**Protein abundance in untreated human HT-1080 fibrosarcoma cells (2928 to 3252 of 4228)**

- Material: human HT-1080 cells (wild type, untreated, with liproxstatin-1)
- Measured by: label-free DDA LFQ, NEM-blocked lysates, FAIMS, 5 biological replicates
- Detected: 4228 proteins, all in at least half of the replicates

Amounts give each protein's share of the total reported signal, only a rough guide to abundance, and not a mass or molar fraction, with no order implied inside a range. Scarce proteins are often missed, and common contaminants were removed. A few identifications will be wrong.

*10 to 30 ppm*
- Protein AAR2 homolog (AAR2)
- Alanyl-tRNA editing protein Aarsd1 (AARSD1)
- BRISC complex subunit Abraxas 2 (ABRAXAS2)
- Adenosine deaminase (ADA)
- Disintegrin and metalloproteinase domain-containing protein 17 (ADAM17)
- 1-acyl-sn-glycerol-3-phosphate acyltransferase epsilon (AGPAT5)
- Aldo-keto reductase family 1 member C3 (AKR1C3)
- Delta-aminolevulinic acid dehydratase (ALAD)
- Chitobiosyldiphosphodolichol beta-mannosyltransferase (ALG1)
- Anaphase-promoting complex subunit 5 (ANAPC5)
- Brefeldin A-inhibited guanine nucleotide-exchange protein 1 (ARFGEF1)
- Arginase-2, mitochondrial (ARG2)
- Rho guanine nucleotide exchange factor 10 (ARHGEF10)
- ADP-ribosylation factor-like protein 4C (ARL4C)
- Arf-GAP with SH3 domain, ANK repeat and PH domain-containing protein 1 (ASAP1)
- Autophagy protein 5 (ATG5)
- Calcium-transporting ATPase type 2C member 1 (ATP2C1)
- Renin receptor (ATP6AP2)
- Transcriptional regulator ATRX (ATRX)
- BRISC and BRCA1-A complex member 2 (BABAM2)
- BAR/IMD domain-containing adapter protein 2 (BAIAP2)
- B-cell CLL/lymphoma 9-like protein (BCL9L)
- TATA-binding protein-associated factor 172 (BTAF1)
- UPF0488 protein C8orf33 (C8orf33)
- Caspase activity and apoptosis inhibitor 1 (CAAP1)
- Voltage-dependent calcium channel subunit alpha-2/delta-1 (CACNA2D1)
- Caspase-4 (CASP4)
- Caspase-7 (CASP7)
- E3 ubiquitin-protein ligase Hakai (CBLL1)
- Coiled-coil domain-containing protein 134 (CCDC134)
- Coiled-coil domain-containing protein 93 (CCDC93)
- Copper chaperone for superoxide dismutase (CCS)
- Vacuolar fusion protein CCZ1 homolog (CCZ1/CCZ1B)
- CD70 antigen (CD70)
- Cell division cycle protein 27 homolog (CDC27)
- CDP-diacylglycerol--inositol 3-phosphatidyltransferase (CDIPT)
- Chromodomain Y-like protein (CDYL)
- Major centromere autoantigen B (CENPB)
- Chromodomain-helicase-DNA-binding protein 8 (CHD8)
- Charged multivesicular body protein 4b (CHMP4B)
- CLIP-associating protein 1 (CLASP1)
- CCR4-NOT transcription complex subunit 4 (CNOT4)
- CB1 cannabinoid receptor-interacting protein 1 (CNRIP1)
- Conserved oligomeric Golgi complex subunit 4 (COG4)
- Conserved oligomeric Golgi complex subunit 8 (COG8)
- Catechol O-methyltransferase (COMT)
- Coatomer subunit gamma-2 (COPG2)
- Beta/gamma crystallin domain-containing protein 1 (CRYBG1)
- Cysteine and glycine-rich protein 2 (CSRP2)
- Procathepsin L (CTSL)
- CTTNBP2 N-terminal-like protein (CTTNBP2NL)
- Cullin-5 (CUL5)
- Death-associated protein kinase 3 (DAPK3)
- Lipoamide acyltransferase component of branched-chain alpha-keto acid dehydrogenase complex, mitochondrial (DBT)
- DCN1-like protein 5 (DCUN1D5)
- Protein DDI1 homolog 2 (DDI2)
- Deoxyribose-phosphate aldolase (DERA)
- DnaJ homolog subfamily C member 1 (DNAJC1)
- Zinc finger protein ubi-d4 (DPF2)
- Diphthine methyl ester synthase (DPH5)
- RNA/RNP complex-1-interacting phosphatase (DUSP11)
- Dual specificity protein phosphatase 3 (DUSP3)
- Enoyl-CoA delta isomerase 2 (ECI2)
- Protein ECT2 (ECT2)
- Polycomb protein EED (EED)
- Elongation factor-like GTPase 1 (EFL1)
- Ectonucleotide pyrophosphatase/phosphodiesterase family member 1 (ENPP1)
- Epidermal growth factor receptor kinase substrate 8-like protein 2 (EPS8L2)
- GTPase Era, mitochondrial (ERAL1)
- Endoplasmic reticulum aminopeptidase 1 (ERAP1)
- Endoplasmic reticulum aminopeptidase 2 (ERAP2)
- ELKS/Rab6-interacting/CAST family member 1 (ERC1)
- Endoplasmic reticulum metallopeptidase 1 (ERMP1)
- Persulfide dioxygenase ETHE1, mitochondrial (ETHE1)
- Ethanolamine kinase 1 (ETNK1)
- Protein C-ets-1 (ETS1)
- Exocyst complex component 3 (EXOC3)
- Exocyst complex component 5 (EXOC5)
- Exocyst complex component 7 (EXOC7)
- Protein phosphatase EYA3 (EYA3)
- Protein NOXP20 (FAM114A1)
- FAST kinase domain-containing protein 5, mitochondrial (FASTKD5)
- F-BAR domain only protein 2 (FCHO2)
- Fidgetin-like protein 1 (FIGNL1)
- Formin-like protein 3 (FMNL3)
- Focadhesin (FOCAD)
- Forkhead box protein J3 (FOXJ3)
- FERM domain-containing protein 8 (FRMD8)
- Ferritin light chain (FTL)
- Alpha-ketoglutarate-dependent dioxygenase FTO (FTO)
- Cyclin-G-associated kinase (GAK)
- Polypeptide N-acetylgalactosaminyltransferase 6 (GALNT6)
- Glycolipid transfer protein (GLTP)
- Guanine nucleotide-binding protein subunit alpha-13 (GNA13)
- Guanine nucleotide-binding protein G(q) subunit alpha (GNAQ)
- Dihydroxyacetone phosphate acyltransferase (GNPAT)
- Glucosamine-6-phosphate deaminase 2 (GNPDA2)
- Golgin subfamily A member 7 (GOLGA7)
- G patch domain-containing protein 8 (GPATCH8)
- Glycerol-3-phosphate dehydrogenase 1-like protein (GPD1L)
- Transcription initiation factor IIA subunit 1 (GTF2A1)
- HAUS augmin-like complex subunit 8 (HAUS8)
- Histone deacetylase 3 (HDAC3)
- Heme oxygenase 1 (HMOX1)
- 17S U2 SnRNP complex component HTATSF1 (HTATSF1)
- Isocitrate dehydrogenase [NADP], mitochondrial (IDH2)
- Interferon-induced 35 kDa protein (IFI35)
- Phosphatidylinositol 3,4,5-trisphosphate 5-phosphatase 2 (INPPL1)
- Integrator complex subunit 13 (INTS13)
- Integrator complex subunit 5 (INTS5)
- Integrator complex subunit 9 (INTS9)
- Interferon-stimulated gene 20 kDa protein (ISG20)
- Inositol 1,4,5-trisphosphate receptor-interacting protein (ITPRIP)
- Protein IWS1 homolog (IWS1)
- Histone acetyltransferase KAT8 (KAT8)
- 3-ketodihydrosphingosine reductase (KDSR)
- KH homology domain-containing protein 4 (KHDC4)
- Uncharacterized protein KIAA1671 (KIAA1671)
- Lysine-rich nucleolar protein 1 (KNOP1)
- Trans-3-hydroxy-L-proline dehydratase (L3HYPDH)
- Laminin subunit beta-1 (LAMB1)
- La-related protein 7 (LARP7)
- Leucine--tRNA ligase, mitochondrial (LARS2)
- Leukocyte receptor cluster member 8 (LENG8)
- RNA polymerase-associated protein LEO1 (LEO1)
- Phosphatidate phosphatase LPIN1 (LPIN1)
- Ligand-dependent nuclear receptor-interacting factor 1 (LRIF1)
- Prolow-density lipoprotein receptor-related protein 1 (LRP1)
- Leucine-rich repeat-containing protein 40 (LRRC40)
- Volume-regulated anion channel subunit LRRC8A (LRRC8A)
- Volume-regulated anion channel subunit LRRC8E (LRRC8E)
- E3 ubiquitin-protein ligase LRSAM1 (LRSAM1)
- Protein LZIC (LZIC)
- Mitotic spindle assembly checkpoint protein MAD1 (MAD1L1)
- Lysosomal alpha-mannosidase (MAN2B1)
- MAP kinase-activated protein kinase 2 (MAPKAPK2)
- Methylcrotonoyl-CoA carboxylase beta chain, mitochondrial (MCCC2)
- Mediator of RNA polymerase II transcription subunit 14 (MED14)
- Melanotransferrin (MELTF)
- tRNA N(3)-cytidine methyltransferase METTL2B (METTL2B/METTL2A)
- Mitochondrial genome maintenance exonuclease 1 (MGME1)
- Molybdopterin synthase catalytic subunit (MOCS2)
- Protein MON2 homolog (MON2)
- Large ribosomal subunit protein uL14m (MRPL14)
- Large ribosomal subunit protein bL28m (MRPL28)
- Large ribosomal subunit protein mL46 (MRPL46)
- Large ribosomal subunit protein mL48 (MRPL48)
- Large ribosomal subunit protein mL62 (MRPL58)
- Large ribosomal subunit protein mL66 (MRPS18A)
- Multivesicular body subunit 12A (MVB12A)
- Myelin expression factor 2 (MYEF2)
- Nucleus accumbens-associated protein 1 (NACC1)
- Gamma-soluble NSF attachment protein (NAPG)
- Asparaginyl-tRNA synthetase (NARS2)
- NAD(P)H-hydrate epimerase (NAXE)
- NADH dehydrogenase [ubiquinone] 1 alpha subcomplex subunit 13 (NDUFA13)
- NADH dehydrogenase [ubiquinone] 1 alpha subcomplex subunit 5 (NDUFA5)
- NADH dehydrogenase [ubiquinone] 1 alpha subcomplex assembly factor 3 (NDUFAF3)
- NADH dehydrogenase [ubiquinone] 1 beta subcomplex subunit 5, mitochondrial (NDUFB5)
- NADH dehydrogenase [ubiquinone] flavoprotein 2, mitochondrial (NDUFV2)
- Merlin (NF2)
- NAD(P) transhydrogenase, mitochondrial (NNT)
- H/ACA ribonucleoprotein complex subunit 3 (NOP10)
- Nucleotide triphosphate diphosphatase NUDT15 (NUDT15)
- ADP-ribose glycohydrolase OARD1 (OARD1)
- OCIA domain-containing protein 1 (OCIAD1)
- Origin recognition complex subunit 2 (ORC2)
- Origin recognition complex subunit 4 (ORC4)
- ORM1-like protein 1 (ORMDL1/ORMDL2/ORMDL3)
- Oxysterol-binding protein-related protein 9 (OSBPL9)
- tRNA N6-adenosine threonylcarbamoyltransferase (OSGEP)
- Ubiquitin thioesterase otulin (OTULIN)
- Succinyl-CoA:3-ketoacid coenzyme A transferase 1, mitochondrial (OXCT1)
- Serine/threonine-protein kinase PAK 1 (PAK1)
- Partitioning defective 3 homolog (PARD3)
- Poly [ADP-ribose] polymerase 2 (PARP2)
- Protein PAT1 homolog 1 (PATL1)
- PAX-interacting protein 1 (PAXIP1)
- Protein polybromo-1 (PBRM1)
- Pre-B-cell leukemia transcription factor-interacting protein 1 (PBXIP1)
- mRNA (2'-O-methyladenosine-N(6)-)-methyltransferase (PCIF1)
- Prenylcysteine oxidase 1 (PCYOX1)
- Retinal rod rhodopsin-sensitive cGMP 3',5'-cyclic phosphodiesterase subunit delta (PDE6D)
- Pyruvate dehydrogenase phosphatase regulatory subunit, mitochondrial (PDPR)
- Peroxisomal membrane protein PEX14 (PEX14)
- Prefoldin subunit 4 (PFDN4)
- Membrane-associated progesterone receptor component 1 (PGRMC1)
- Phosphatidylinositol 3-kinase catalytic subunit type 3 (PIK3C3)
- Pirin (PIR)
- Serine/threonine-protein kinase N2 (PKN2)
- Pleckstrin homology domain-containing family O member 2 (PLEKHO2)
- Plastin-1 (PLS1)
- Phospholipid scramblase 1 (PLSCR1)
- Plexin-A1 (PLXNA1)
- Plexin-B2 (PLXNB2)
- Pyridoxine-5'-phosphate oxidase (PNPO)
- Protein O-glucosyltransferase 1 (POGLUT1)
- Protein O-glucosyltransferase 2 (POGLUT2)
- DNA polymerase delta subunit 2 (POLD2)
- DNA-directed RNA polymerase I subunit RPA43 (POLR1F)
- DNA-directed RNA polymerase III subunit RPC1 (POLR3A)
- DNA-directed RNA polymerase III subunit RPC3 (POLR3C)
- DNA-directed RNA polymerase III subunit RPC4 (POLR3D)
- Ribonuclease P protein subunit p20 (POP7)
- POU domain, class 2, transcription factor 1 (POU2F1)
- Inorganic pyrophosphatase 2, mitochondrial (PPA2)
- Phosphopantothenate--cysteine ligase (PPCS)
- Liprin-alpha-1 (PPFIA1)
- RelA-associated inhibitor (PPP1R13L)
- Nuclear inhibitor of protein phosphatase 1 (PPP1R8)
- Polyglutamine-binding protein 1 (PQBP1)
- DNA primase large subunit (PRIM2)
- Pre-mRNA-splicing factor 38A (PRPF38A)
- Protein PRRC2B (PRRC2B)
- Phosphatidylserine synthase 1 (PTDSS1)
- Focal adhesion kinase 1 (PTK2)
- Receptor-type tyrosine-protein phosphatase F (PTPRF)
- Pumilio homolog 2 (PUM2)
- Pyrroline-5-carboxylate reductase 1, mitochondrial (PYCR1)
- Partner of Y14 and mago (PYM1)
- KH domain-containing RNA-binding protein QKI (QKI)
- Transcriptional regulator QRICH1 (QRICH1)
- Sulfhydryl oxidase 2 (QSOX2)
- Queuine tRNA-ribosyltransferase catalytic subunit 1 (QTRT1)
- Ras-related protein Rab-31 (RAB31)
- Ras-related protein Rab-34 (RAB34)
- Geranylgeranyl transferase type-2 subunit alpha (RABGGTA)
- Rac GTPase-activating protein 1 (RACGAP1)
- Retinoic acid-induced protein 1 (RAI1)
- RNA guanine-N7 methyltransferase activating subunit (RAMAC/RAMACL)
- Probable RNA-binding protein 19 (RBM19)
- RNA-binding protein 6 (RBM6)
- RNA-binding motif, single-stranded-interacting protein 2 (RBMS2)
- Replication factor C subunit 1 (RFC1)
- Serine/threonine-protein kinase RIO2 (RIOK2)
- Ribosome production factor 1 (RPF1)
- Small ribosomal subunit protein eS10 (RPS10-NUDT3)
- Ribonucleoside-diphosphate reductase subunit M2 B (RRM2B)
- Deoxynucleoside triphosphate triphosphohydrolase SAMHD1 (SAMHD1)
- Sex comb on midleg-like protein 2 (SCML2)
- Secernin-3 (SCRN3)
- Syndecan-1 (SDC1)
- Protein adenylyltransferase SelO, mitochondrial (SELENOO)
- Semaphorin-7A (SEMA7A)
- Actin-histidine N-methyltransferase (SETD3)
- SHC SH2 domain-binding protein 1 (SHCBP1)
- Leucine-rich repeat protein SHOC-2 (SHOC2)
- Solute carrier family 25 member 32 (SLC25A32)
- Long-chain fatty acid transport protein 4 (SLC27A4)
- Proton-coupled zinc antiporter SLC30A1 (SLC30A1)
- Pre-mRNA-splicing factor SLU7 (SLU7)
- SWI/SNF-related matrix-associated actin-dependent regulator of chromatin subfamily A member 1 (SMARCA1)
- Smoothelin (SMTN)
- Vacuolar-sorting protein SNF8 (SNF8)
- U1 small nuclear ribonucleoprotein C (SNRPC)
- Vinexin (SORBS3)
- Sp110 nuclear body protein (SP110)
- Transcription factor Sp3 (SP3)
- Protein SPT2 homolog (SPTY2D1)
- Cohesin subunit SA-1 (STAG1)
- Signal transducing adapter molecule 2 (STAM2)
- Signal transducer and activator of transcription 2 (STAT2)
- Double-stranded RNA-binding protein Staufen homolog 2 (STAU2)
- Syntaxin-18 (STX18)
- Syntaxin-4 (STX4)
- SURP and G-patch domain-containing protein 1 (SUGP1)
- SURP and G-patch domain-containing protein 2 (SUGP2)
- ATP-dependent RNA helicase SUPV3L1, mitochondrial (SUPV3L1)
- Surfeit locus protein 2 (SURF2)
- Polycomb protein SUZ12 (SUZ12)
- Transforming acidic coiled-coil-containing protein 1 (TACC1)
- Transcription initiation factor TFIID subunit 6 (TAF6)
- Protein TANC1 (TANC1)
- Antigen peptide transporter 1 (TAP1)
- Threonine--tRNA ligase, mitochondrial (TARS2)
- TBC1 domain family member 10B (TBC1D10B)
- Serine/threonine-protein kinase TBK1 (TBK1)
- Transcription factor AP-4 (TFAP4)
- Trimethylguanosine synthase (TGS1)
- Thrombospondin-1 (THBS1)
- Thymocyte nuclear protein 1 (THYN1)
- TIA1 cytotoxic granule associated RNA binding protein (TIA1)
- Mitochondrial import inner membrane translocase subunit Tim21 (TIMM21)
- Transmembrane protein 205 (TMEM205)
- Transmembrane protein 263 (TMEM263)
- Transmembrane protein 70, mitochondrial (TMEM70)
- Torsin-1B (TOR1B)
- EKC/KEOPS complex subunit TP53RK (TP53RK)
- Zinc finger protein RFP (TRIM27)
- E3 ubiquitin-protein ligase TRIM56 (TRIM56)
- Activating signal cointegrator 1 (TRIP4)
- tRNA (uracil-5-)-methyltransferase homolog A (TRMT2A)
- TSC22 domain family protein 4 (TSC22D4)
- Tetratricopeptide repeat protein 27 (TTC27)
- Tetratricopeptide repeat protein 38 (TTC38)
- Ubiquitin-conjugating enzyme E2 J1 (UBE2J1)
- UBX domain-containing protein 1 (UBXN1)
- Ubiquitin-fold modifier-conjugating enzyme 1 (UFC1)
- Ufm1-specific protease 2 (UFSP2)
- Protein unc-45 homolog A (UNC45A)
- Unhealthy ribosome biogenesis protein 2 homolog (URB2)
- Ubiquitin carboxyl-terminal hydrolase 13 (USP13)
- Ubiquitin carboxyl-terminal hydrolase 22 (USP22/USP27X)
- Ubiquitin carboxyl-terminal hydrolase 3 (USP3)
- Ubiquitin carboxyl-terminal hydrolase 36 (USP36)
- Vesicle-associated membrane protein 3 (VAMP3/VAMP2)
- Spermatogenesis-defective protein 39 homolog (VIPAS39)
- Vacuolar protein sorting-associated protein 8 homolog (VPS8)
- WASH complex subunit 5 (WASHC5)
- Actin nucleation-promoting factor WASL (WASL)
- Pre-mRNA-splicing regulator WTAP (WTAP)
- DNA repair protein complementing XP-C cells (XPC)
- Xaa-Pro aminopeptidase 3 (XPNPEP3)
- Tyrosine--tRNA ligase, mitochondrial (YARS2)
- Protein YIF1B (YIF1B)
- Threonylcarbamoyl-AMP synthase (YRDC)
- YTH domain-containing family protein 1 (YTHDF1)
- Protein archease (ZBTB8OS)
- Zinc finger C3HC-type protein 1 (ZC3HC1)
- MYND-type zinc finger-containing chromatin reader ZMYND8 (ZMYND8)
- Zinc finger protein 281 (ZNF281)
- Zinc finger protein 512 (ZNF512)
- Zinc finger protein 830 (ZNF830)
- NFX1-type zinc finger-containing protein 1 (ZNFX1)
- Protein zwilch homolog (ZWILCH)